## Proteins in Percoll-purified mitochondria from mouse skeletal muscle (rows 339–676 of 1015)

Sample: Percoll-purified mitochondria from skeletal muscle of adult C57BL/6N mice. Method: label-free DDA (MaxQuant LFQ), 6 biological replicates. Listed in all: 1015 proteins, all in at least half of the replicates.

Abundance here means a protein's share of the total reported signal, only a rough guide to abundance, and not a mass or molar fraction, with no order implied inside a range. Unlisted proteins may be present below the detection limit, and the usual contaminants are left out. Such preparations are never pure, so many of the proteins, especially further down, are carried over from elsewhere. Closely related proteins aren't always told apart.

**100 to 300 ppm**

| gene name | protein name | annotated in |
| --- | --- | --- |
| Acp6 | Lysophosphatidic acid phosphatase type 6 | mitochondrion |
| Acsf3 | Malonate--CoA ligase ACSF3, mitochondrial | mitochondrion |
| Aldh7a1 | Alpha-aminoadipic semialdehyde dehydrogenase | cytoplasm and cytosol |
| Ampd1 | AMP deaminase 1 |  |
| Clpb | Mitochondrial disaggregase | mitochondrion |
| Clpx | Caseinolytic mitochondrial matrix peptidase chaperone subunit |  |
| Coa7 | Cytochrome c oxidase assembly factor 7 | mitochondrion |
| Cpa3 | Mast cell carboxypeptidase A | cytoplasmic vesicle and secretory vesicle |
| Cpox | Oxygen-dependent coproporphyrinogen-III oxidase, mitochondrial | mitochondrion |
| Ctsd | Cathepsin D | lysosome and melanosome |
| Cyb5r3 | NADH-cytochrome b5 reductase 3 | endoplasmic reticulum and mitochondrion |
| Dap3 | Small ribosomal subunit protein mS29 | mitochondrion |
| Endog | Endonuclease G, mitochondrial | mitochondrion |
| Eno1 | Alpha-enolase | cytoplasm and cell membrane |
| Fam136a | Protein FAM136A |  |
| Fam210a | Protein FAM210A | membrane and mitochondrion |
| Fdx1 | Adrenodoxin, mitochondrial | mitochondrion |
| Fxn | Frataxin, mitochondrial | mitochondrion and cytoplasm |
| Glrx5 | Glutaredoxin-related protein 5, mitochondrial | mitochondrion |
| Gpx4 | Phospholipid hydroperoxide glutathione peroxidase GPX4 | mitochondrion and cytoplasm |
| Isca2 | Iron-sulfur cluster assembly 2 homolog, mitochondrial | mitochondrion |
| Iscu | Iron-sulfur cluster assembly enzyme ISCU | mitochondrion |
| Kyat3 | Kynurenine--oxoglutarate transaminase 3 |  |
| Lars2 | Probable leucine--tRNA ligase, mitochondrial | mitochondrion |
| Lypla1 | Acyl-protein thioesterase 1 | cytoplasm and cell membrane |
| Maip1 | m-AAA protease-interacting protein 1, mitochondrial | mitochondrion |
| Mcee | Methylmalonyl-CoA epimerase, mitochondrial | mitochondrion |
| Mlycd | Malonyl-CoA decarboxylase, mitochondrial | cytoplasm and mitochondrion |
| Mrpl37 | Large ribosomal subunit protein mL37 | mitochondrion |
| Mrps27 | Small ribosomal subunit protein mS27 | cytoplasm and mitochondrion |
| Mrrf | Ribosome-recycling factor, mitochondrial | mitochondrion |
| Mtarc2 | Mitochondrial amidoxime reducing component 2 | mitochondrion and peroxisome |
| Mtfp1 | Mitochondrial fission process protein 1 | mitochondrion |
| Myh1 | Myosin-1 | cytoplasm and myofibril |
| Naxd | ATP-dependent (S)-NAD(P)H-hydrate dehydratase | mitochondrion |
| Ndufaf4 | NADH dehydrogenase [ubiquinone] 1 alpha subcomplex assembly factor 4 | mitochondrion and membrane |
| Nt5dc3 | 5'-nucleotidase domain-containing protein 3 |  |
| Ociad1 | OCIA domain-containing protein 1 | endosome |
| Park7 | Parkinson disease protein 7 homolog | cell membrane and cytoplasm |
| Pcmt1 | Protein-L-isoaspartate(D-aspartate) O-methyltransferase | cytoplasm and cytosol |
| Plpbp | Pyridoxal phosphate homeostasis protein |  |
| Pnpt1 | Polyribonucleotide nucleotidyltransferase 1, mitochondrial | cytoplasm and mitochondrion |
| Ptgr3 | Prostaglandin reductase-3 | peroxisome |
| Pygm | Glycogen phosphorylase, muscle form |  |
| Rab2a | Ras-related protein Rab-2A | endoplasmic reticulum and melanosome |
| Rplp2 | Large ribosomal subunit protein P2 |  |
| Sccpdh | Saccharopine dehydrogenase-like oxidoreductase |  |
| Sfxn3 | Sideroflexin-3 | mitochondrion |
| Sirt5 | NAD-dependent protein deacylase sirtuin-5, mitochondrial | mitochondrion and cytoplasm |
| Slc25a31 | ADP/ATP translocase 4 | mitochondrion and membrane |
| Spryd4 | SPRY domain-containing protein 4 |  |
| Synj2bp | Synaptojanin-2-binding protein | mitochondrion and cytoplasm |
| Tmem143 | Transmembrane protein 143 | membrane |
| Uqcc2 | Ubiquinol-cytochrome c reductase complex assembly factor 2 | mitochondrion |

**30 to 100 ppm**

| gene | name | annotated in |
| --- | --- | --- |
| Aars2 | Alanine--tRNA ligase, mitochondrial | mitochondrion |
| Abcb10 | ATP-binding cassette sub-family B member 10, mitochondrial | mitochondrion |
| Acaa1a | 3-ketoacyl-CoA thiolase A, peroxisomal | peroxisome |
| Acyp2 | Acylphosphatase-2 |  |
| Adck1 | AarF domain-containing protein kinase 1 | mitochondrion |
| Afg3l1 | Mitochondrial inner membrane m-AAA protease component AFG3L1 | mitochondrion |
| Agk | Acylglycerol kinase, mitochondrial | mitochondrion |
| Ak1 | Adenylate kinase isoenzyme 1 | cytoplasm |
| Ak4 | Adenylate kinase 4, mitochondrial | mitochondrion |
| Amacr | Alpha-methylacyl-CoA racemase | peroxisome and mitochondrion |
| Atad1 | Outer mitochondrial transmembrane helix translocase | mitochondrion and peroxisome |
| Atp1b2 | Sodium/potassium-transporting ATPase subunit beta-2 | cell membrane |
| Atp2a3 | Sarcoplasmic/endoplasmic reticulum calcium ATPase 3 | endoplasmic reticulum and sarcoplasmic reticulum membrane |
| Atp5if1 | ATPase inhibitor, mitochondrial | mitochondrion |
| Atpaf1 | ATP synthase mitochondrial F1 complex assembly factor 1 | mitochondrion |
| Atpaf2 | ATP synthase mitochondrial F1 complex assembly factor 2 | mitochondrion |
| Bcs1l | Mitochondrial chaperone BCS1 | mitochondrion |
| Bola1 | BolA-like protein 1 | mitochondrion |
| Bola3 | BolA-like protein 3 | mitochondrion |
| Bsg | Basigin | cell membrane and photoreceptor inner segment |
| Ca3 | Carbonic anhydrase 3 | cytoplasm |
| Cacng1 | Voltage-dependent calcium channel gamma-1 subunit | cell membrane and sarcolemma |
| Cars2 | Probable cysteine--tRNA ligase, mitochondrial |  |
| Cbr1 | Carbonyl reductase [NADPH] 1 | cytoplasm |
| Ccdc127 | Coiled-coil domain-containing protein 127 |  |
| Ccdc51 | Mitochondrial potassium channel | mitochondrion |
| Ccdc90b | Coiled-coil domain-containing protein 90B, mitochondrial | mitochondrion |
| Cd36 | Platelet glycoprotein 4 | cell membrane and apical cell membrane |
| Cdh13 | Cadherin-13 | cell membrane and cytoplasm |
| Chchd6 | MICOS complex subunit Mic25 | mitochondrion |
| Cma1 | Chymase | secreted and cytoplasmic granule |
| Cmc1 | COX assembly mitochondrial protein homolog | mitochondrion |
| Coa3 | Cytochrome c oxidase assembly factor 3 homolog, mitochondrial | mitochondrion |
| Col1a1 | Collagen alpha-1(I) chain | secreted and extracellular space |
| Col1a2 | Collagen alpha-2(I) chain | secreted and extracellular space |
| Comtd1 | Catechol O-methyltransferase domain-containing protein 1 | membrane |
| Coq4 | Ubiquinone biosynthesis protein COQ4 homolog, mitochondrial | mitochondrion |
| Cox17 | Cytochrome c oxidase copper chaperone | mitochondrion and cytoplasm |
| Cox20 | Cytochrome c oxidase assembly protein COX20, mitochondrial | mitochondrion |
| Cox7a2l | Cytochrome c oxidase subunit 7A2-like, mitochondrial | mitochondrion |
| Cryz | Quinone oxidoreductase | cytoplasm |
| Ctsb | Cathepsin B | lysosome and melanosome |
| Cuta | Protein CutA |  |
| Cyb5a | Cytochrome b5 | endoplasmic reticulum and microsome membrane |
| Cyp27a1 | Sterol 26-hydroxylase, mitochondrial | mitochondrion |
| Dars2 | Aspartate--tRNA ligase, mitochondrial | mitochondrion |
| Dbi | Acyl-CoA-binding protein | endoplasmic reticulum and Golgi |
| Dguok | Deoxyguanosine kinase, mitochondrial | mitochondrion and cytoplasm |
| Dhodh | Dihydroorotate dehydrogenase (quinone), mitochondrial | mitochondrion |
| Diablo | Diablo IAP-binding mitochondrial protein | mitochondrion and cytoplasm |
| Dmac1 | Distal membrane-arm assembly complex protein 1 | mitochondrion |
| Dmac2l | ATP synthase subunit s, mitochondrial | mitochondrion |
| Dnajc19 | Mitochondrial import inner membrane translocase subunit TIM14 | mitochondrion |
| Dnajc28 | DnaJ homolog subfamily C member 28 |  |
| Ears2 | Nondiscriminating glutamyl-tRNA synthetase EARS2, mitochondrial | mitochondrion |
| Echdc2 | Enoyl-CoA hydratase domain-containing protein 2, mitochondrial | mitochondrion |
| Echdc3 | Enoyl-CoA hydratase domain-containing protein 3, mitochondrial | mitochondrion |
| Etfrf1 | Electron transfer flavoprotein regulatory factor 1 | mitochondrion |
| Fabp4 | Fatty acid-binding protein, adipocyte | cytoplasm and nucleus |
| Fdxr | NADPH:adrenodoxin oxidoreductase, mitochondrial | mitochondrion |
| Fhl1 | Four and a half LIM domains protein 1 | cytoplasm and nucleus |
| Fis1 | Mitochondrial fission 1 protein | mitochondrion and peroxisome |
| Flad1 | FAD synthase | cytoplasm |
| Gadd45gip1 | Large ribosomal subunit protein mL64 | mitochondrion and nucleus |
| Gatb | Glutamyl-tRNA(Gln) amidotransferase subunit B, mitochondrial | mitochondrion |
| Gcat | 2-amino-3-ketobutyrate coenzyme A ligase, mitochondrial | mitochondrion and nucleus |
| Gcsh | Glycine cleavage system H protein, mitochondrial | mitochondrion |
| Gfer | FAD-linked sulfhydryl oxidase ALR | mitochondrion |
| Ghitm | Growth hormone-inducible transmembrane protein | mitochondrion |
| Glod4 | Glyoxalase domain-containing protein 4 | mitochondrion |
| Glrx2 | Glutaredoxin-2, mitochondrial | mitochondrion and nucleus |
| Gm56451 | Predicted gene, 56451 |  |
| Gpam | Glycerol-3-phosphate acyltransferase 1, mitochondrial | mitochondrion |
| Grhpr | Glyoxylate reductase/hydroxypyruvate reductase |  |
| Grsf1 | G-rich sequence factor 1 | mitochondrion |
| Gsr | Glutathione reductase, mitochondrial | mitochondrion and cytoplasm |
| Guf1 | Translation factor Guf1, mitochondrial | mitochondrion |
| H2ac20/Hist2h2aa1 | Histone H2A type 2-C | nucleus and chromosome |
| H2bc4/H2bc9/H2bc18/… | Histone H2B type 1-C/E/G | nucleus and chromosome |
| Hagh | Hydroxyacylglutathione hydrolase, mitochondrial | mitochondrion and cytoplasm |
| Hars2 | Histidine--tRNA ligase, mitochondrial | mitochondrion |
| Hscb | Iron-sulfur cluster co-chaperone protein HscB | cytoplasm and mitochondrion |
| Hsd17b4 | Peroxisomal multifunctional enzyme type 2 | peroxisome |
| Hsp90ab1 | Heat shock protein HSP 90-beta | cytoplasm and melanosome |
| Hspa5 | Endoplasmic reticulum chaperone BiP | endoplasmic reticulum and melanosome |
| Htra2 | Serine protease HTRA2, mitochondrial | mitochondrion |
| Iba57 | Iron-sulfur cluster assembly factor IBA57, mitochondrial | mitochondrion |
| Irgm1 | Immunity-related GTPase family M protein 1 | Golgi and cell membrane |
| Isca1 | Iron-sulfur cluster assembly 1 homolog, mitochondrial | mitochondrion |
| Kars1 | Lysine--tRNA ligase | cytoplasm and cytosol |
| Ldha | L-lactate dehydrogenase A chain | cytoplasm |
| Ldhd | Probable D-lactate dehydrogenase, mitochondrial | mitochondrion |
| Lhfpl4 | Lipoma HMGIC fusion partner-like protein 4 |  |
| Lias | Lipoyl synthase, mitochondrial | mitochondrion |
| Lyrm4 | LYR motif-containing protein 4 | mitochondrion and nucleus |
| Lyrm7 | Complex III assembly factor LYRM7 | mitochondrion |
| Maoa | Amine oxidase [flavin-containing] A | mitochondrion |
| Mb | Myoglobin | cytoplasm and sarcoplasm |
| Mcat | Malonyl-CoA-acyl carrier protein transacylase, mitochondrial | mitochondrion |
| Mcpt4 | Mast cell protease 4 |  |
| Mfn1 | Mitofusin-1 | mitochondrion |
| Mfn2 | Mitofusin-2 | mitochondrion |
| Micu1 | Calcium uptake protein 1, mitochondrial | mitochondrion |
| Micu3 | Calcium uptake protein 3, mitochondrial | mitochondrion |
| Mipep | Mitochondrial intermediate peptidase | mitochondrion |
| Mix23 | Protein MIX23 |  |
| Mmaa | Methylmalonic aciduria type A homolog, mitochondrial | mitochondrion and cytoplasm |
| Mrpl1 | Large ribosomal subunit protein uL1m | mitochondrion |
| Mrpl10 | Large ribosomal subunit protein uL10m | mitochondrion |
| Mrpl11 | Large ribosomal subunit protein uL11m | mitochondrion |
| Mrpl13 | Large ribosomal subunit protein uL13m | mitochondrion |
| Mrpl15 | Large ribosomal subunit protein uL15m | mitochondrion |
| Mrpl16 | Large ribosomal subunit protein uL16m | mitochondrion |
| Mrpl17 | Large ribosomal subunit protein bL17m | mitochondrion |
| Mrpl19 | Large ribosomal subunit protein bL19m | mitochondrion |
| Mrpl2 | Large ribosomal subunit protein uL2m | mitochondrion |
| Mrpl22 | Large ribosomal subunit protein uL22m | mitochondrion |
| Mrpl24 | Large ribosomal subunit protein uL24m | mitochondrion |
| Mrpl28 | Large ribosomal subunit protein bL28m | mitochondrion |
| Mrpl30 | Large ribosomal subunit protein uL30m | mitochondrion |
| Mrpl38 | Large ribosomal subunit protein mL38 | mitochondrion |
| Mrpl39 | Large ribosomal subunit protein mL39 | mitochondrion |
| Mrpl40 | Large ribosomal subunit protein mL40 | mitochondrion |
| Mrpl44 | Large ribosomal subunit protein mL44 | mitochondrion |
| Mrpl45 | Large ribosomal subunit protein mL45 | mitochondrion |
| Mrpl46 | Large ribosomal subunit protein mL46 | mitochondrion |
| Mrpl47 | Large ribosomal subunit protein uL29m | mitochondrion |
| Mrpl48 | Large ribosomal subunit protein mL48 | mitochondrion |
| Mrpl49 | Large ribosomal subunit protein mL49 | mitochondrion |
| Mrpl50 | Large ribosomal subunit protein mL50 | mitochondrion |
| Mrpl53 | Large ribosomal subunit protein mL53 | mitochondrion |
| Mrpl54 | Large ribosomal subunit protein mL54 | mitochondrion |
| Mrpl55 | Large ribosomal subunit protein mL55 | mitochondrion |
| Mrpl58 | Large ribosomal subunit protein mL62 | mitochondrion |
| Mrpl9 | Large ribosomal subunit protein bL9m | mitochondrion |
| Mrps15 | Small ribosomal subunit protein uS15m | mitochondrion |
| Mrps16 | Small ribosomal subunit protein bS16m | mitochondrion |
| Mrps23 | Small ribosomal subunit protein mS23 | mitochondrion |
| Mrps25 | Small ribosomal subunit protein mS25 | mitochondrion |
| Mrps26 | Small ribosomal subunit protein mS26 | mitochondrion |
| Mrps28 | Small ribosomal subunit protein bS1m | mitochondrion |
| Mrps30 | Large ribosomal subunit protein mL65 | mitochondrion |
| Mrps31 | Small ribosomal subunit protein mS31 | mitochondrion |
| Mrps34 | Small ribosomal subunit protein mS34 | mitochondrion |
| Mrps35 | Small ribosomal subunit protein mS35 | mitochondrion |
| Mrps5 | Small ribosomal subunit protein uS5m | mitochondrion |
| Mrps6 | Small ribosomal subunit protein bS6m | mitochondrion |
| Mrps7 | Small ribosomal subunit protein uS7m | mitochondrion |
| Mrps9 | Small ribosomal subunit protein uS9m | mitochondrion |
| Msra | Mitochondrial peptide methionine sulfoxide reductase | mitochondrion and cytoplasm |
| Msrb2 | Methionine-R-sulfoxide reductase B2, mitochondrial | mitochondrion |
| mt-Nd2 | NADH-ubiquinone oxidoreductase chain 2 | mitochondrion |
| mt-Nd3 | NADH-ubiquinone oxidoreductase chain 3 | mitochondrion |
| Mterf2 | Transcription termination factor 2, mitochondrial | mitochondrion |
| Mtif2 | Translation initiation factor IF-2, mitochondrial | mitochondrion |
| Mtres1 | Mitochondrial transcription rescue factor 1 | mitochondrion |
| Mtx1 | Metaxin-1 | mitochondrion |
| Mybpc2 | Myosin-binding protein C, fast-type |  |
| Myh2 | Myosin-2 | cytoplasm and myofibril |
| Myom1 | Myomesin-1 | cytoplasm and myofibril |
| Nadk2 | NAD kinase 2, mitochondrial | mitochondrion |
| Ndufaf2 | NADH dehydrogenase [ubiquinone] 1 alpha subcomplex assembly factor 2 | mitochondrion |
| Ndufaf3 | NADH dehydrogenase [ubiquinone] 1 alpha subcomplex assembly factor 3 | nucleus and mitochondrion |
| Ndufaf5 | Arginine-hydroxylase NDUFAF5, mitochondrial | mitochondrion |
| Ndufaf6 | NADH dehydrogenase (ubiquinone) complex I, assembly factor 6 | mitochondrion |
| Ndufaf7 | Protein arginine methyltransferase NDUFAF7, mitochondrial | mitochondrion |
| Neb | Nebulin |  |
| Nfu1 | NFU1 iron-sulfur cluster scaffold homolog, mitochondrial | mitochondrion and cytoplasm |
| Npepps | Puromycin-sensitive aminopeptidase | cytoplasm and cytosol |
| Nudt13 | NAD(P)H pyrophosphatase NUDT13, mitochondrial | mitochondrion |
| Oxa1l | Mitochondrial inner membrane protein OXA1L | mitochondrion |
| Oxnad1 | Oxidoreductase NAD-binding domain-containing protein 1 |  |
| Pacsin3 | Protein kinase C and casein kinase II substrate protein 3 | cytoplasm and cell membrane |
| Pfkm | ATP-dependent 6-phosphofructokinase, muscle type | cytoplasm and cell projection |
| Pgam1 | Phosphoglycerate mutase 1 |  |
| Pgam5 | Serine/threonine-protein phosphatase PGAM5, mitochondrial | mitochondrion |
| Pnpla8 | Calcium-independent phospholipase A2-gamma | endoplasmic reticulum and mitochondrion |
| Poldip2 | Polymerase delta-interacting protein 2 | mitochondrion and nucleus |
| Ppox | Protoporphyrinogen oxidase | mitochondrion |
| Pptc7 | Protein phosphatase PTC7 homolog | mitochondrion |
| Prodh | Proline dehydrogenase 1, mitochondrial | mitochondrion |
| Ptcd3 | Small ribosomal subunit protein mS39 | mitochondrion |
| Ptrh2 | Peptidyl-tRNA hydrolase 2, mitochondrial | mitochondrion |
| Pyurf | Protein preY, mitochondrial | mitochondrion |
| Qrsl1 | Glutamyl-tRNA(Gln) amidotransferase subunit A, mitochondrial | mitochondrion |
| Rab11b | Ras-related protein Rab-11B | recycling endosome membrane and cytoplasmic vesicle |
| Rab18 | Ras-related protein Rab-18 | endoplasmic reticulum and Golgi |
| Rab1a | small monomeric GTPase |  |
| Rab1b | Ras-related protein Rab-1B | cytoplasm and membrane |
| Rab7a | Ras-related protein Rab-7a | cytoplasmic vesicle and phagosome membrane |
| Rac1 | Ras-related C3 botulinum toxin substrate 1 | cell membrane and melanosome |
| Rap1b | Ras-related protein Rap-1b | cell membrane and cytoplasm |
| Rars2 | Probable arginine--tRNA ligase, mitochondrial | mitochondrion |
| Rdh13 | Retinol dehydrogenase 13 | mitochondrion |
| Rdh14 | Retinol dehydrogenase 14 |  |
| Rexo2 | Oligoribonuclease, mitochondrial | mitochondrion and cytoplasm |
| Romo1 | Reactive oxygen species modulator 1 | mitochondrion |
| Rpl10a | Large ribosomal subunit protein uL1 | cytoplasm |
| Rpl12 | Large ribosomal subunit protein uL11 | cytoplasm |
| Rpl13 | Large ribosomal subunit protein eL13 | cytoplasm |
| Rpl3l | Large ribosomal subunit protein uL3-like |  |
| Rpl4 | Large ribosomal subunit protein uL4 | cytoplasm |
| Rpl6 | Large ribosomal subunit protein eL6 | cytoplasm and cytosol |
| Rpl7 | Large ribosomal subunit protein uL30 | cytoplasm |
| Rpl7a | Large ribosomal subunit protein eL8 | cytoplasm |
| Rplp0 | Large ribosomal subunit protein uL10 | nucleus and cytoplasm |
| Rplp1 | Large ribosomal subunit protein P1 |  |
| Rtn4 | Reticulon-4 | endoplasmic reticulum and cell membrane |
| Sars2 | Serine--tRNA ligase, mitochondrial | mitochondrion |
| Sco1 | Protein SCO1 homolog, mitochondrial | mitochondrion |
| Sco2 | Protein SCO2 homolog, mitochondrial | mitochondrion |
| Sdhaf2 | Succinate dehydrogenase assembly factor 2, mitochondrial | mitochondrion |
| Sdhc | Succinate dehydrogenase cytochrome b560 subunit, mitochondrial | mitochondrion |
| Sdhd | Succinate dehydrogenase [ubiquinone] cytochrome b small subunit, mitochondrial | mitochondrion |
| Serhl | Serine hydrolase-like protein | cytoplasm and perinuclear region |
| Slc25a42 | Mitochondrial coenzyme A transporter SLC25A42 | mitochondrion |
| Slc25a5 | ADP/ATP translocase 2 | mitochondrion and membrane |
| Slc25a51 | Mitochondrial nicotinamide adenine dinucleotide transporter SLC25A51 | mitochondrion |
| Slc30a9 | Proton-coupled zinc antiporter SLC30A9, mitochondrial | mitochondrion and nucleus |
| Sod1 | Superoxide dismutase [Cu-Zn] | cytoplasm and nucleus |
| Spg7 | Mitochondrial inner membrane m-AAA protease component paraplegin | mitochondrion |
| Spr | Sepiapterin reductase | cytoplasm |
| Srl | Sarcalumenin | sarcoplasmic reticulum lumen and sarcoplasmic reticulum membrane |
| Supv3l1 | ATP-dependent RNA helicase SUPV3L1, mitochondrial | nucleus and mitochondrion |
| Surf1 | Surfeit locus protein 1 | mitochondrion |
| Sypl1 | Synaptophysin-like protein 1 | cytoplasmic vesicle membrane and melanosome |
| Sypl2 | Synaptophysin-like protein 2 | membrane |
| Tamm41 | Phosphatidate cytidylyltransferase, mitochondrial | mitochondrion |
| Tars2 | Threonine--tRNA ligase, mitochondrial | mitochondrion |
| Tbrg4 | FAST kinase domain-containing protein 4 | mitochondrion |
| Tefm | Transcription elongation factor, mitochondrial | mitochondrion |
| Tha1 | L-threonine aldolase |  |
| Thnsl1 | Threonine synthase-like 1 |  |
| Timm21 | Mitochondrial import inner membrane translocase subunit Tim21 | mitochondrion |
| Timm29 | Mitochondrial import inner membrane translocase subunit Tim29 | mitochondrion |
| Timm8a1 | Mitochondrial import inner membrane translocase subunit Tim8 A | mitochondrion |
| Timmdc1 | Complex I assembly factor TIMMDC1, mitochondrial | mitochondrion |
| Tmem11 | Transmembrane protein 11, mitochondrial | mitochondrion |
| Tmem126a | Transmembrane protein 126A | mitochondrion |
| Tmem177 | Transmembrane protein 177 | mitochondrion |
| Tmem65 | Transmembrane protein 65 | cell membrane and mitochondrion |
| Tomm22 | Mitochondrial import receptor subunit TOM22 homolog | mitochondrion |
| Tomm40 | Mitochondrial import receptor subunit TOM40 homolog | mitochondrion |
| Tomm5 | Mitochondrial import receptor subunit TOM5 homolog | mitochondrion |
| Tomm70 | Mitochondrial import receptor subunit TOM70 | mitochondrion |
| Tpm1 | Tropomyosin 1, alpha |  |
| Trmt10c | tRNA methyltransferase 10 homolog C | mitochondrion |
| Ttc19 | Tetratricopeptide repeat protein 19, mitochondrial | mitochondrion |
| Ucp3 | Putative mitochondrial transporter UCP3 | mitochondrion |
| Uqcc1 | Ubiquinol-cytochrome c reductase complex assembly factor 1 | mitochondrion and cytoplasmic vesicle |
| Uqcc3 | Ubiquinol-cytochrome-c reductase complex assembly factor 3 | mitochondrion |
| Uqcc5 | Ubiquinol-cytochrome c reductase complex assembly factor 5 | mitochondrion |
| Uqcr11 | Cytochrome b-c1 complex subunit 10 | mitochondrion |
| Vars2 | Valine--tRNA ligase, mitochondrial | mitochondrion |
| Vcp | Transitional endoplasmic reticulum ATPase | cytoplasm and cytosol |
| Wars2 | Tryptophan--tRNA ligase, mitochondrial | mitochondrion |
| Yars2 | Tyrosine--tRNA ligase, mitochondrial | mitochondrion |
| Yme1l1 | ATP-dependent zinc metalloprotease YME1L1 | mitochondrion |

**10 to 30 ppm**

| gene | name | annotated in |
| --- | --- | --- |
| Actn3 | Alpha-actinin-3 |  |
| Calm3/Calm2/Calm1 | Calmodulin-3 | cytoplasm and cytoskeleton |
| Cmc2 | COX assembly mitochondrial protein 2 homolog | mitochondrion |
| Dhrs7b | Dehydrogenase/reductase SDR family member 7B | endoplasmic reticulum |
| Eno2 | Gamma-enolase | cytoplasm and cell membrane |
| Gpd1 | Glycerol-3-phosphate dehydrogenase [NAD(+)], cytoplasmic | cytoplasm |
| Gpi | Glucose-6-phosphate isomerase | cytoplasm and secreted |
| Kgd4 | Alpha-ketoglutarate dehydrogenase component 4 | mitochondrion |
| Mars2 | Methionine--tRNA ligase, mitochondrial | mitochondrion |
| Mdh1 | Malate dehydrogenase, cytoplasmic | cytoplasm and cytosol |
| Mrpl4 | Large ribosomal subunit protein uL4m | mitochondrion |
| Nit1 | Deaminated glutathione amidase | mitochondrion and cytoplasm |
| Perm1 | PGC-1 and ERR-induced regulator in muscle protein 1 | cytoplasm and nucleus |
| Plec | Plectin | cytoplasm and cytoskeleton |
| Ptpmt1 | Phosphatidylglycerophosphatase and protein-tyrosine phosphatase 1 | mitochondrion |
| Rmnd1 | Required for meiotic nuclear division protein 1 homolog | mitochondrion |
| Rpl13a | Large ribosomal subunit protein uL13 | cytoplasm |
| Rpl18 | Large ribosomal subunit protein eL18 | cytoplasm and cytosol |
| Rpl26 | Large ribosomal subunit protein uL24 | cytoplasm |
| Rps9 | Small ribosomal subunit protein uS4 | cytoplasm and nucleus |
| Slc25a22 | Mitochondrial glutamate carrier 1 | mitochondrion |
| Smim12 | Small integral membrane protein 12 | membrane |
| Stmp1 | Short transmembrane mitochondrial protein 1 | mitochondrion |
| Tecr | Very-long-chain enoyl-CoA reductase | endoplasmic reticulum |
| Tmem256 | Transmembrane protein 256 | membrane |
| Uqcc6 | Ubiquinol-cytochrome c reductase complex assembly factor 6 | mitochondrion |